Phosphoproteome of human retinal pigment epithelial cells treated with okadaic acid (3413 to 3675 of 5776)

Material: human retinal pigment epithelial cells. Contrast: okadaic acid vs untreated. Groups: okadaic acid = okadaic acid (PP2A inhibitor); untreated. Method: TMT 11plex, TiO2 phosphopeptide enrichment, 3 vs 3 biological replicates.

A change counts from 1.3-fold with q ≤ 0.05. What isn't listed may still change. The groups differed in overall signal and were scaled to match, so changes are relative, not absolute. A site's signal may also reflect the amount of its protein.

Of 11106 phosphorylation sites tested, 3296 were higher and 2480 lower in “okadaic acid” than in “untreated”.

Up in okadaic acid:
LUZP1 S423 (Leucine zipper protein 1) [Q86V48]: 2x, 3/3 agree, q=0.0005; MAP7D1 S722 (MAP7 domain-containing protein 1) [Q3KQU3]: 2x, 3/3 agree, q=0.0004; NUP153 S333 (Nuclear pore complex protein Nup153) [P49790]: 2x, 3/3 agree, q=0.0004; KIAA1671 S1050 (Uncharacterized protein KIAA1671) [Q9BY89]: 2x, 3/3 agree, q=0.0003; C3orf38 T110 (Uncharacterized protein C3orf38) [Q5JPI3]: 2x, 3/3 agree, q=8e-05; MAP4K4 S900 (Mitogen-activated protein kinase kinase kinase kinase 4) [O95819]: 2x, 3/3 agree, q=0.0001; RGL2 S409 (Ral guanine nucleotide dissociation stimulator-like 2) [O15211]: 2x, 3/3 agree, q=7e-05; SLC12A4 S967 (Solute carrier family 12 member 4) [Q9UP95]: 2x, 3/3 agree, q=1e-05; DAB2IP S910 (Disabled homolog 2-interacting protein) [Q5VWQ8]: 1.9x, 3/3 agree, q=0.0003; WDR74 S361 (WD repeat-containing protein 74) [Q6RFH5]: 1.9x, 3/3 agree, q=0.006; PRRC2C T1244 and/or S1246 (Protein PRRC2C) [Q9Y520]: 1.9x, 3/3 agree, q=5e-05; DNMBP S684 (Dynamin-binding protein) [Q6XZF7]: 1.9x, 3/3 agree, q=0.0008.
DYNC1LI2 S391 (Cytoplasmic dynein 1 light intermediate chain 2) [O43237]: 1.9x, 3/3 agree, q=0.0001; PBRM1 S303 (Protein polybromo-1) [Q86U86]: 1.9x, 3/3 agree, q=0.0001; PRRC2A T782 (Protein PRRC2A) [P48634]: 1.9x, 3/3 agree, q=1e-05; STK26 S4 (Serine/threonine-protein kinase 26) [Q9P289]: 1.9x, 3/3 agree, q=3e-05; TBC1D1 S503 (TBC1 domain family member 1) [Q86TI0]: 1.9x, 3/3 agree, q=0.003; TMSB4X/TMSB4Y T23 (Thymosin beta-4) [P62328]: 1.9x, 3/3 agree, q=0.004; KRT18 S23 (Keratin, type I cytoskeletal 18) [P05783]: 1.9x, 3/3 agree, q=2e-05; SMTN S329 (Smoothelin) [P53814]: 1.9x, 3/3 agree, q=0.009; BUB1B S384 (Mitotic checkpoint serine/threonine-protein kinase BUB1 beta) [O60566]: 1.9x, 3/3 agree, q=0.0004; RTKN2 S571 (Rhotekin-2) [Q8IZC4]: 1.9x, 3/3 agree, q=0.0009; ARHGAP5 S1202 (Rho GTPase-activating protein 5) [Q13017]: 1.9x, 3/3 agree, q=2e-05; DYNC1LI1 S421 (Cytoplasmic dynein 1 light intermediate chain 1) [Q9Y6G9]: 1.9x, 3/3 agree, q=0.0002.
CLIP1 S143 (CAP-Gly domain-containing linker protein 1) [P30622]: 1.9x, 3/3 agree, q=0.0003; PCNP S147 (PEST proteolytic signal-containing nuclear protein) [Q8WW12]: 1.9x, 3/3 agree, q=0.0005; PPP1R12A S995 (Protein phosphatase 1 regulatory subunit 12A) [O14974]: 1.9x, 3/3 agree, q=0.0002; EPB41L2 S550 (Band 4.1-like protein 2) [O43491]: 1.9x, 3/3 agree, q=0.0008; CCDC124 S141 (Coiled-coil domain-containing protein 124) [Q96CT7]: 1.9x, 3/3 agree, q=0.0005; RTN3 S243 (Reticulon-3) [O95197]: 1.9x, 3/3 agree, q=0.0001; USP36 S18 (Ubiquitin carboxyl-terminal hydrolase 36) [Q9P275]: 1.9x, 3/3 agree, q=0.003; TNKS1BP1 S1091 (182 kDa tankyrase-1-binding protein) [Q9C0C2]: 1.9x, 3/3 agree, q=0.002; SMTN S277 (Smoothelin) [P53814]: 1.9x, 3/3 agree, q=0.007; SPEN T1258 (Msx2-interacting protein) [Q96T58]: 1.9x, 3/3 agree, q=0.0001; LMO7 S1400 (LIM domain only protein 7) [Q8WWI1]: 1.9x, 3/3 agree, q=0.0001; KHDRBS1 S20 (KH domain-containing, RNA-binding, signal transduction-associated protein 1) [Q07666]: 1.9x, 3/3 agree, q=4e-05.
ASAP1 S10 (Arf-GAP with SH3 domain, ANK repeat and PH domain-containing protein 1) [Q9ULH1]: 1.9x, 3/3 agree, q=0.001; CEP170 S636 (Centrosomal protein of 170 kDa) [Q5SW79]: 1.9x, 3/3 agree, q=2e-05; BSDC1 S214 (BSD domain-containing protein 1) [Q9NW68]: 1.9x, 3/3 agree, q=9e-05; EIF4ENIF1 S577 (Eukaryotic translation initiation factor 4E transporter) [Q9NRA8]: 1.9x, 3/3 agree, q=0.004; SAFB2/SAFB S827 (Scaffold attachment factor B2) [Q14151]: 1.9x, 3/3 agree, q=0.0001; HTT T1173 (Huntingtin) [P42858]: 1.9x, 3/3 agree, q=0.003; SPNS1 T24 (Protein spinster homolog 1) [Q9H2V7]: 1.9x, 3/3 agree, q=0.0007; PSMD2 S153 (26S proteasome non-ATPase regulatory subunit 2) [Q13200]: 1.9x, 3/3 agree, q=0.002; GIPC1 S225 (PDZ domain-containing protein GIPC1) [O14908]: 1.9x, 3/3 agree, q=8e-05; NUP93 S72 (Nuclear pore complex protein Nup93) [Q8N1F7]: 1.9x, 3/3 agree, q=0.0009; PKN2 T121 (Serine/threonine-protein kinase N2) [Q16513]: 1.9x, 3/3 agree, q=0.0002; ANLN S281 (Anillin) [Q9NQW6]: 1.9x, 3/3 agree, q=0.0002.
ITGA3 S1042 (Integrin alpha-3) [P26006]: 1.9x, 3/3 agree, q=0.0008; DPYSL2 T509 (Dihydropyrimidinase-related protein 2) [Q16555]: 1.9x, 3/3 agree, q=4e-05; CWC15 T47 (Spliceosome-associated protein CWC15 homolog) [Q9P013]: 1.9x, 3/3 agree, q=0.0006; CTTN S11 (Src substrate cortactin) [Q14247]: 1.9x, 3/3 agree, q=0.001; AHNAK S201 (Neuroblast differentiation-associated protein AHNAK) [Q09666]: 1.9x, 3/3 agree, q=0.0003; RPL24 T83 (Large ribosomal subunit protein eL24) [P83731]: 1.9x, 3/3 agree, q=0.002; PCM1 S1304 (Pericentriolar material 1 protein) [Q15154]: 1.9x, 3/3 agree, q=0.0002; CLASP1 S647 (CLIP-associating protein 1) [Q7Z460]: 1.9x, 3/3 agree, q=0.0001; IGF2R S2466 (Cation-independent mannose-6-phosphate receptor) [P11717]: 1.9x, 3/3 agree, q=0.009; SF3B1 S322 (Splicing factor 3B subunit 1) [O75533]: 1.9x, 3/3 agree, q=0.0001; TNKS1BP1 S920 (182 kDa tankyrase-1-binding protein) [Q9C0C2]: 1.9x, 3/3 agree, q=0.0001; SLC2A1 S490 (Solute carrier family 2, facilitated glucose transporter member 1) [P11166]: 1.9x, 3/3 agree, q=0.001.
COTL1 T141 (Coactosin-like protein) [Q14019]: 1.9x, 3/3 agree, q=0.0002; MVB12A S170 (Multivesicular body subunit 12A) [Q96EY5]: 1.9x, 3/3 agree, q=0.0004; DPYSL2 T514 (Dihydropyrimidinase-related protein 2) [Q16555]: 1.9x, 3/3 agree, q=8e-05; TNS3 S1154 (Tensin-3) [Q68CZ2]: 1.9x, 3/3 agree, q=6e-05; CEP250 S2322 (Centrosome-associated protein CEP250) [Q9BV73]: 1.9x, 3/3 agree, q=2e-05; AMFR S509 (E3 ubiquitin-protein ligase AMFR) [Q9UKV5]: 1.9x, 3/3 agree, q=0.0003; ARHGEF28 S535 (Rho guanine nucleotide exchange factor 28) [Q8N1W1]: 1.9x, 3/3 agree, q=0.0001; CLASP2 S952 (CLIP-associating protein 2) [O75122]: 1.9x, 3/3 agree, q=0.0001; TPD52 S159 (Tumor protein D52) [P55327]: 1.9x, 3/3 agree, q=0.0008; AHNAK T545 (Neuroblast differentiation-associated protein AHNAK) [Q09666]: 1.9x, 3/3 agree, q=0.001; NAP1L4 S5 (Nucleosome assembly protein 1-like 4) [Q99733]: 1.9x, 3/3 agree, q=8e-05; NCAPH S408 (Condensin complex subunit 2) [Q15003]: 1.9x, 3/3 agree, q=0.0002.
DEK S210 (Protein DEK) [P35659]: 1.9x, 3/3 agree, q=0.002; SERPINH1 S141 (Serpin H1) [P50454]: 1.9x, 3/3 agree, q=0.003; CLIP1 S200 (CAP-Gly domain-containing linker protein 1) [P30622]: 1.9x, 3/3 agree, q=0.0001; ACLY S478 (ATP-citrate synthase) [P53396]: 1.9x, 3/3 agree, q=0.0001; MTDH T143 (Protein LYRIC) [Q86UE4]: 1.9x, 3/3 agree, q=3e-05; MAP7D1 S446 (MAP7 domain-containing protein 1) [Q3KQU3]: 1.9x, 3/3 agree, q=3e-05; PDS5B S1319 (Sister chromatid cohesion protein PDS5 homolog B) [Q9NTI5]: 1.9x, 3/3 agree, q=0.0002; SEPTIN9 S160 (Septin-9) [Q9UHD8]: 1.9x, 3/3 agree, q=7e-05; ZNF507 S404 (Zinc finger protein 507) [Q8TCN5]: 1.9x, 3/3 agree, q=0.0001; TASOR S699 (Protein TASOR) [Q9UK61]: 1.9x, 3/3 agree, q=8e-05; WASHC2A/WASHC2C T650 (WASH complex subunit 2A) [Q641Q2]: 1.9x, 3/3 agree, q=0.001; AHNAK2 S1710 (Protein AHNAK2) [Q8IVF2]: 1.9x, 3/3 agree, q=5e-05.
SRRM1 T416 (Serine/arginine repetitive matrix protein 1) [Q8IYB3]: 1.9x, 3/3 agree, q=0.0003; DSP S22 (Desmoplakin) [P15924]: 1.9x, 3/3 agree, q=0.0004; USP8 S392 (Ubiquitin carboxyl-terminal hydrolase 8) [P40818]: 1.9x, 3/3 agree, q=0.0005; ANKS6 S657 (Ankyrin repeat and SAM domain-containing protein 6) [Q68DC2]: 1.9x, 3/3 agree, q=0.0007; ITPKB S43 and/or S49 (Inositol-trisphosphate 3-kinase B) [P27987]: 1.9x, 3/3 agree, q=0.0005; MCM3AP S538 (Germinal-center associated nuclear protein) [O60318]: 1.9x, 3/3 agree, q=0.0004; C11orf68 S276 (UPF0696 protein C11orf68) [Q9H3H3]: 1.9x, 3/3 agree, q=3e-05; PRRC2C S30 (Protein PRRC2C) [Q9Y520]: 1.9x, 3/3 agree, q=0.0002; UBE2Q1 S394 (Ubiquitin-conjugating enzyme E2 Q1) [Q7Z7E8]: 1.9x, 3/3 agree, q=0.0002; CTTN S447 (Src substrate cortactin) [Q14247]: 1.9x, 3/3 agree, q=2e-05; NAV1 S322 (Neuron navigator 1) [Q8NEY1]: 1.9x, 3/3 agree, q=5e-05; ADNP S709 (Activity-dependent neuroprotector homeobox protein) [Q9H2P0]: 1.9x, 3/3 agree, q=0.0004.
RAB11FIP5 S224 (Rab11 family-interacting protein 5) [Q9BXF6]: 1.9x, 3/3 agree, q=0.009; EXOC2 S435 (Exocyst complex component 2) [Q96KP1]: 1.9x, 3/3 agree, q=0.0002; TBC1D5 S522 (TBC1 domain family member 5) [Q92609]: 1.9x, 3/3 agree, q=0.0001; NELFE S353 (Negative elongation factor E) [P18615]: 1.9x, 3/3 agree, q=0.002; TTK S281 (Dual specificity protein kinase TTK) [P33981]: 1.9x, 3/3 agree, q=0.0005; RAI14 T297 (Ankycorbin) [Q9P0K7]: 1.9x, 3/3 agree, q=0.002; PRRC2C S636 (Protein PRRC2C) [Q9Y520]: 1.9x, 3/3 agree, q=0.0001; STRADA S2 (STE20-related kinase adapter protein alpha) [Q7RTN6]: 1.9x, 3/3 agree, q=0.001; DNMBP S1258 (Dynamin-binding protein) [Q6XZF7]: 1.9x, 3/3 agree, q=0.0003; VIM S438 (Vimentin) [P08670]: 1.9x, 3/3 agree, q=4e-05; MYLK S328 (Myosin light chain kinase, smooth muscle) [Q15746]: 1.9x, 3/3 agree, q=0.0004; PPP1R18 S224 (Phostensin) [Q6NYC8]: 1.9x, 3/3 agree, q=1e-05.
EIF4G1 S1231 (Eukaryotic translation initiation factor 4 gamma 1) [Q04637]: 1.9x, 3/3 agree, q=4e-05; TASOR S694 (Protein TASOR) [Q9UK61]: 1.9x, 3/3 agree, q=5e-05; CLASP2 S536 and/or T540 and/or S541 (CLIP-associating protein 2) [O75122]: 1.9x, 3/3 agree, q=9e-05; NUP93 T51 (Nuclear pore complex protein Nup93) [Q8N1F7]: 1.9x, 3/3 agree, q=0.0002; CEP55 S215 (Centrosomal protein of 55 kDa) [Q53EZ4]: 1.9x, 3/3 agree, q=0.0001; ABCF3 S115 (ATP-binding cassette sub-family F member 3) [Q9NUQ8]: 1.9x, 3/3 agree, q=0.0001; KLC2 S428 (Kinesin light chain 2) [Q9H0B6]: 1.9x, 3/3 agree, q=0.0002; ZC3HC1 S498 (Zinc finger C3HC-type protein 1) [Q86WB0]: 1.9x, 3/3 agree, q=0.003; SHROOM1 S188 (Protein Shroom1) [Q2M3G4]: 1.9x, 3/3 agree, q=0.002; KRT18 S420 (Keratin, type I cytoskeletal 18) [P05783]: 1.9x, 3/3 agree, q=6e-05; SRRM2 S871 (Serine/arginine repetitive matrix protein 2) [Q9UQ35]: 1.9x, 3/3 agree, q=0.002; CDC23 S588 (Cell division cycle protein 23 homolog) [Q9UJX2]: 1.9x, 3/3 agree, q=0.0003.
MYO9B S2 (Unconventional myosin-IXb) [Q13459]: 1.9x, 3/3 agree, q=0.0007; MYH10 S1939 (Myosin-10) [P35580]: 1.9x, 3/3 agree, q=0.0002; SQSTM1 S306 (Sequestosome-1) [Q13501]: 1.9x, 3/3 agree, q=0.0004; SIPA1L3 S100 (Signal-induced proliferation-associated 1-like protein 3) [O60292]: 1.9x, 3/3 agree, q=0.0001; SYNPO S833 (Synaptopodin) [Q8N3V7]: 1.9x, 3/3 agree, q=0.003; CEP170 S633 (Centrosomal protein of 170 kDa) [Q5SW79]: 1.9x, 3/3 agree, q=3e-05; POLD3 S458 (DNA polymerase delta subunit 3) [Q15054]: 1.9x, 3/3 agree, q=0.01; RBBP6 S1626 (E3 ubiquitin-protein ligase RBBP6) [Q7Z6E9]: 1.9x, 3/3 agree, q=0.002; MKI67 T2259 (Proliferation marker protein Ki-67) [P46013]: 1.9x, 3/3 agree, q=0.0002; ZCCHC8 S658 (Zinc finger CCHC domain-containing protein 8) [Q6NZY4]: 1.9x, 3/3 agree, q=0.0003; PNPLA6 S372 (Patatin-like phospholipase domain-containing protein 6) [Q8IY17]: 1.9x, 3/3 agree, q=0.0003; LRP12 S751 (Low-density lipoprotein receptor-related protein 12) [Q9Y561]: 1.9x, 3/3 agree, q=0.0004.

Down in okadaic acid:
NCOA5 S29 and/or S34 (Nuclear receptor coactivator 5) [Q9HCD5]: 1.4x, 3/3 agree, q=0.006; DNAJB2 S311 (DnaJ homolog subfamily B member 2) [P25686]: 1.4x, 3/3 agree, q=0.0009; TCOF1 T914 (Treacle protein) [Q13428]: 1.4x, 3/3 agree, q=0.001; BCL10 S138 (B-cell lymphoma/leukemia 10) [O95999]: 1.4x, 3/3 agree, q=0.003; TOP2A S1469 (DNA topoisomerase 2-alpha) [P11388]: 1.4x, 3/3 agree, q=0.006; FNDC3B S208 (Fibronectin type III domain-containing protein 3B) [Q53EP0]: 1.4x, 3/3 agree, q=0.002; RUNX1 T14 (Runt-related transcription factor 1) [Q01196]: 1.4x, 3/3 agree, q=0.005; EEF1G T46 (Elongation factor 1-gamma) [P26641]: 1.4x, 3/3 agree, q=0.02; LIG1 S911 and/or S913 (DNA ligase 1) [P18858]: 1.4x, 3/3 agree, q=0.001; SGK3 S126 and/or S129 (Serine/threonine-protein kinase Sgk3) [Q96BR1]: 1.4x, 3/3 agree, q=0.02; FAM53C S162 (Protein FAM53C) [Q9NYF3]: 1.4x, 3/3 agree, q=0.008; HNRNPD S82 (Heterogeneous nuclear ribonucleoprotein D0) [Q14103]: 1.4x, 3/3 agree, q=0.004; NOLC1 S623 (Nucleolar and coiled-body phosphoprotein 1) [Q14978]: 1.4x, 3/3 agree, q=0.0009; SEMA4B S793 (Semaphorin-4B) [Q9NPR2]: 1.4x, 3/3 agree, q=0.002; UBA1 S4 (Ubiquitin-like modifier-activating enzyme 1) [P22314]: 1.4x, 3/3 agree, q=0.004; CLSPN S65 (Claspin) [Q9HAW4]: 1.4x, 3/3 agree, q=0.005; PKN1 S562 (Serine/threonine-protein kinase N1) [Q16512]: 1.4x, 3/3 agree, q=0.009; SRRM2 S1483 (Serine/arginine repetitive matrix protein 2) [Q9UQ35]: 1.4x, 3/3 agree, q=0.004; ATG9A S738 (Autophagy-related protein 9A) [Q7Z3C6]: 1.4x, 3/3 agree, q=0.004.
VPS13D S1042 (Intermembrane lipid transfer protein VPS13D) [Q5THJ4]: 1.4x, 3/3 agree, q=0.02; PKP4 S281 (Plakophilin-4) [Q99569]: 1.4x, 3/3 agree, q=0.001; ANP32B T244 (Acidic leucine-rich nuclear phosphoprotein 32 family member B) [Q92688]: 1.4x, 3/3 agree, q=0.0006; ANLN S182 (Anillin) [Q9NQW6]: 1.4x, 3/3 agree, q=0.009; HSF1 S363 (Heat shock factor protein 1) [Q00613]: 1.4x, 3/3 agree, q=0.001; TMEM201 S444 (Transmembrane protein 201) [Q5SNT2]: 1.4x, 3/3 agree, q=0.01; EEF2K S445 (Eukaryotic elongation factor 2 kinase) [O00418]: 1.4x, 3/3 agree, q=0.002; LEO1 S630 (RNA polymerase-associated protein LEO1) [Q8WVC0]: 1.4x, 3/3 agree, q=0.0008; EIF5B S214 (Eukaryotic translation initiation factor 5B) [O60841]: 1.4x, 3/3 agree, q=0.0008; TOP2B S1413 (DNA topoisomerase 2-beta) [Q02880]: 1.4x, 3/3 agree, q=0.002; DDX24 S82 (ATP-dependent RNA helicase DDX24) [Q9GZR7]: 1.4x, 3/3 agree, q=0.001; NUCKS1 T177 (Nuclear ubiquitous casein and cyclin-dependent kinase substrate 1) [Q9H1E3]: 1.4x, 3/3 agree, q=0.01; EIF5B S164 (Eukaryotic translation initiation factor 5B) [O60841]: 1.4x, 3/3 agree, q=0.0009; RBM14 T579 (RNA-binding protein 14) [Q96PK6]: 1.4x, 3/3 agree, q=0.006; NAP1L4 S125 (Nucleosome assembly protein 1-like 4) [Q99733]: 1.4x, 3/3 agree, q=0.0005; ICE1 S960 (Little elongation complex subunit 1) [Q9Y2F5]: 1.4x, 3/3 agree, q=0.02; SRSF11 S368 and/or S370 (Serine/arginine-rich splicing factor 11) [Q05519]: 1.4x, 3/3 agree, q=0.004; ARVCF S343 (Splicing regulator ARVCF) [O00192]: 1.4x, 3/3 agree, q=0.03; BUD13 S197 and/or S201 (BUD13 homolog) [Q9BRD0]: 1.4x, 3/3 agree, q=0.0009.
TNS2 S19 and/or S20 (Tensin-2) [Q63HR2]: 1.4x, 3/3 agree, q=0.02; DNMT1 S714 (DNA (cytosine-5)-methyltransferase 1) [P26358]: 1.4x, 3/3 agree, q=0.001; EIF5 S389 and/or S390 (Eukaryotic translation initiation factor 5) [P55010]: 1.4x, 3/3 agree, q=0.002; KTN1 T153 (Kinectin) [Q86UP2]: 1.4x, 3/3 agree, q=0.003; PPP1R3D S78 (Protein phosphatase 1 regulatory subunit 3D) [O95685]: 1.4x, 3/3 agree, q=0.003; TOP2A S1247 (DNA topoisomerase 2-alpha) [P11388]: 1.4x, 3/3 agree, q=0.006; RALGAPA1 S740 (Ral GTPase-activating protein subunit alpha-1) [Q6GYQ0]: 1.4x, 3/3 agree, q=0.001; RAB3GAP1 S5 (Rab3 GTPase-activating protein catalytic subunit) [Q15042]: 1.4x, 3/3 agree, q=0.01; MDC1 T1425 (Mediator of DNA damage checkpoint protein 1) [Q14676]: 1.4x, 3/3 agree, q=0.01; SRRM2 S1620 (Serine/arginine repetitive matrix protein 2) [Q9UQ35]: 1.4x, 3/3 agree, q=0.002; TTF1 S872 (Transcription termination factor 1) [Q15361]: 1.4x, 3/3 agree, q=0.01; BPTF S2471 (Nucleosome-remodeling factor subunit BPTF) [Q12830]: 1.4x, 3/3 agree, q=0.001; REEP4 T196 (Receptor expression-enhancing protein 4) [Q9H6H4]: 1.4x, 3/3 agree, q=0.04; MAP1A S1069 (Microtubule-associated protein 1A) [P78559]: 1.4x, 3/3 agree, q=0.005; CCDC88A S1387 (Girdin) [Q3V6T2]: 1.4x, 3/3 agree, q=0.006; ARHGAP35 S985 (Rho GTPase-activating protein 35) [Q9NRY4]: 1.4x, 3/3 agree, q=0.02; TACC1 T504 (Transforming acidic coiled-coil-containing protein 1) [O75410]: 1.4x, 3/3 agree, q=0.001; ZNF800 S462 (Zinc finger protein 800) [Q2TB10]: 1.4x, 3/3 agree, q=0.004; RASAL2 S89 (Ras GTPase-activating protein nGAP) [Q9UJF2]: 1.4x, 3/3 agree, q=0.003.
UTP14A S405 and/or S407 (U3 small nucleolar RNA-associated protein 14 homolog A) [Q9BVJ6]: 1.4x, 3/3 agree, q=0.01; SLBP S23 (Histone RNA hairpin-binding protein) [Q14493]: 1.4x, 3/3 agree, q=0.008; PRP4K S354 and/or S356 (Serine/threonine-protein kinase PRP4 homolog) [Q13523]: 1.4x, 3/3 agree, q=0.002; BAZ1B S312 (Tyrosine-protein kinase BAZ1B) [Q9UIG0]: 1.4x, 3/3 agree, q=0.03; KNOP1 S238 (Lysine-rich nucleolar protein 1) [Q1ED39]: 1.4x, 3/3 agree, q=0.002; USP9X S2547 (Ubiquitin carboxyl-terminal hydrolase 9X) [Q93008]: 1.4x, 3/3 agree, q=0.0007; LIMA1 S609 (LIM domain and actin-binding protein 1) [Q9UHB6]: 1.4x, 3/3 agree, q=0.003; ZSWIM8 S567 (Zinc finger SWIM domain-containing protein 8) [A7E2V4]: 1.4x, 3/3 agree, q=0.0004; ZRSR2 S384 (U2 small nuclear ribonucleoprotein auxiliary factor 35 kDa subunit-related protein 2) [Q15696]: 1.4x, 3/3 agree, q=0.003; GMPS T331 (GMP synthase [glutamine-hydrolyzing]) [P49915]: 1.4x, 3/3 agree, q=0.002; TRA2B/TRA2A S264 (Transformer-2 protein homolog beta) [P62995]: 1.4x, 3/3 agree, q=0.0005; CTPS1 T581 (CTP synthase 1) [P17812]: 1.4x, 3/3 agree, q=0.004; RBM27 S120 (RNA-binding protein 27) [Q9P2N5]: 1.4x, 3/3 agree, q=0.002; RFX5 S10 (DNA-binding protein RFX5) [P48382]: 1.4x, 3/3 agree, q=0.002; FAM83G S614 (Protein FAM83G) [A6ND36]: 1.4x, 3/3 agree, q=0.01; PRKAR2A S80 (cAMP-dependent protein kinase type II-alpha regulatory subunit) [P13861]: 1.4x, 3/3 agree, q=0.001; BUD13 T174 (BUD13 homolog) [Q9BRD0]: 1.4x, 3/3 agree, q=0.002; CDC42EP4 S142 (Cdc42 effector protein 4) [Q9H3Q1]: 1.4x, 3/3 agree, q=0.02; TRIM3 S7 (Tripartite motif-containing protein 3) [O75382]: 1.4x, 3/3 agree, q=0.0005.
JPT1 S87 (Jupiter microtubule associated homolog 1) [Q9UK76]: 1.4x, 3/3 agree, q=0.05; RANBP2/RGPD4 S2280 (E3 SUMO-protein ligase RanBP2) [P49792]: 1.4x, 3/3 agree, q=0.0004; EP400 S736 (E1A-binding protein p400) [Q96L91]: 1.4x, 3/3 agree, q=0.0008; NCAPH2 S284 (Condensin-2 complex subunit H2) [Q6IBW4]: 1.4x, 3/3 agree, q=0.003; LEO1 T629 (RNA polymerase-associated protein LEO1) [Q8WVC0]: 1.4x, 3/3 agree, q=0.0007; IRS1 S374 (Insulin receptor substrate 1) [P35568]: 1.4x, 3/3 agree, q=0.008; ZNF106 S1328 (Zinc finger protein 106) [Q9H2Y7]: 1.4x, 3/3 agree, q=0.006; ACSL3 T688 (Fatty acid CoA ligase Acsl3) [O95573]: 1.4x, 3/3 agree, q=0.009; STRIP1 S335 (Striatin-interacting protein 1) [Q5VSL9]: 1.4x, 3/3 agree, q=0.0008; CEP170B S986 (Centrosomal protein of 170 kDa protein B) [Q9Y4F5]: 1.4x, 3/3 agree, q=0.02; NOB1 S201 (RNA-binding protein NOB1) [Q9ULX3]: 1.4x, 3/3 agree, q=0.007; NMT1 S47 (Glycylpeptide N-tetradecanoyltransferase 1) [P30419]: 1.4x, 3/3 agree, q=0.001; EML3 S889 (Echinoderm microtubule-associated protein-like 3) [Q32P44]: 1.4x, 3/3 agree, q=0.009; BIN1 S296 (Myc box-dependent-interacting protein 1) [O00499]: 1.4x, 3/3 agree, q=0.0003; SLC38A10 S997 (Solute carrier family 38 member 10) [Q9HBR0]: 1.4x, 3/3 agree, q=0.006; EPB41L1 S564 (Band 4.1-like protein 1) [Q9H4G0]: 1.4x, 3/3 agree, q=0.005; CFL2 S3 (Cofilin-2) [Q9Y281]: 1.4x, 3/3 agree, q=0.02; PRCC S159 (Proline-rich protein PRCC) [Q92733]: 1.4x, 3/3 agree, q=0.0006; AHNAK S5864 (Neuroblast differentiation-associated protein AHNAK) [Q09666]: 1.4x, 3/3 agree, q=0.005.
NEXN T370 (Nexilin) [Q0ZGT2]: 1.4x, 3/3 agree, q=0.003; OBSL1 S10 (Obscurin-like protein 1) [O75147]: 1.4x, 3/3 agree, q=0.002; TJAP1 S300 (Tight junction-associated protein 1) [Q5JTD0]: 1.4x, 3/3 agree, q=0.0008; SRRM2 T1071 (Serine/arginine repetitive matrix protein 2) [Q9UQ35]: 1.4x, 3/3 agree, q=0.01; PIKFYVE S1754 (1-phosphatidylinositol 3-phosphate 5-kinase) [Q9Y2I7]: 1.4x, 3/3 agree, q=0.003; FHIP1B S510 (FHF complex subunit HOOK-interacting protein 1B) [Q8N612]: 1.4x, 3/3 agree, q=0.03; TJP2 S978 (Tight junction protein 2) [Q9UDY2]: 1.4x, 3/3 agree, q=0.002; MSH6 S65 (DNA mismatch repair protein Msh6) [P52701]: 1.4x, 3/3 agree, q=0.0004; AP3B1 S750 (AP-3 complex subunit beta-1) [O00203]: 1.4x, 3/3 agree, q=0.009; OSBPL6 S44 (Oxysterol-binding protein-related protein 6) [Q9BZF3]: 1.4x, 3/3 agree, q=0.007; GIGYF2 S236 (GRB10-interacting GYF protein 2) [Q6Y7W6]: 1.4x, 3/3 agree, q=0.0009; ZFHX4 S2718 (Zinc finger homeobox protein 4) [Q86UP3]: 1.4x, 3/3 agree, q=0.004; MBD2 S407 (Methyl-CpG-binding domain protein 2) [Q9UBB5]: 1.4x, 3/3 agree, q=0.0007; TBCB S173 (Tubulin-folding cofactor B) [Q99426]: 1.4x, 3/3 agree, q=0.001; ALDH18A1 S429 (Delta-1-pyrroline-5-carboxylate synthase) [P54886]: 1.4x, 3/3 agree, q=0.004; MSANTD3 S274 (Myb/SANT-like DNA-binding domain-containing protein 3) [Q96H12]: 1.4x, 3/3 agree, q=0.01; TFG S152 (Protein TFG) [Q92734]: 1.4x, 3/3 agree, q=0.006; RPLP0/RPLP0P6 S304 (Large ribosomal subunit protein uL10) [P05388]: 1.4x, 3/3 agree, q=0.01; NEMF S417 (Ribosome quality control complex subunit NEMF) [O60524]: 1.4x, 3/3 agree, q=0.003.
SIRT1 T719 (NAD-dependent protein deacetylase sirtuin-1) [Q96EB6]: 1.4x, 3/3 agree, q=0.008; CNOT4 S2 (CCR4-NOT transcription complex subunit 4) [O95628]: 1.4x, 3/3 agree, q=0.005; ZC3HC1 S370 (Zinc finger C3HC-type protein 1) [Q86WB0]: 1.4x, 3/3 agree, q=0.001; BYSL S98 (Bystin) [Q13895]: 1.4x, 3/3 agree, q=0.0006; MMACHC S275 (Cyanocobalamin reductase / alkylcobalamin dealkylase) [Q9Y4U1]: 1.4x, 3/3 agree, q=0.002; SRRM1 S429 (Serine/arginine repetitive matrix protein 1) [Q8IYB3]: 1.4x, 3/3 agree, q=0.0008; GTF2I S16 (General transcription factor II-I) [P78347]: 1.4x, 3/3 agree, q=0.01; EIF5B S113 (Eukaryotic translation initiation factor 5B) [O60841]: 1.4x, 3/3 agree, q=0.002; DLGAP4 S763 (Disks large-associated protein 4) [Q9Y2H0]: 1.4x, 3/3 agree, q=0.02; MAST2/MAST1 S1407 (Microtubule-associated serine/threonine-protein kinase 2) [Q6P0Q8]: 1.4x, 3/3 agree, q=0.008; BAZ1B T310 (Tyrosine-protein kinase BAZ1B) [Q9UIG0]: 1.4x, 3/3 agree, q=0.01; EIF3C/EIF3CL S166 (Eukaryotic translation initiation factor 3 subunit C) [Q99613]: 1.4x, 3/3 agree, q=0.008; C2CD5 S643 (C2 domain-containing protein 5) [Q86YS7]: 1.4x, 3/3 agree, q=0.002; CTR9 T925 (RNA polymerase-associated protein CTR9 homolog) [Q6PD62]: 1.4x, 3/3 agree, q=0.0005; NUDCD3 S146 (NudC domain-containing protein 3) [Q8IVD9]: 1.4x, 3/3 agree, q=0.007; WNK1 S185 (Serine/threonine-protein kinase WNK1) [Q9H4A3]: 1.4x, 3/3 agree, q=0.002; PDS5B S1383 (Sister chromatid cohesion protein PDS5 homolog B) [Q9NTI5]: 1.4x, 3/3 agree, q=0.01.